Drosophila melanogaster Uncharacterized protein, isoform M (CG8154)

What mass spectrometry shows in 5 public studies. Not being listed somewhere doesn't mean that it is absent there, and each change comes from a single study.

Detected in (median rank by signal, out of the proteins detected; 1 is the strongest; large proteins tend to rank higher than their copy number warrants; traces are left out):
* whole body [no. 710 of 4300 (2 studies, 630 to 800)]
* prepupa [no. 960 of 6900 (1 study)]
* larva [no. 990 of 5000 (1 study)]
* flight muscle [no. 1300 of 2200 (1 study)]
* testis [no. 2700 of 5700 (1 study)]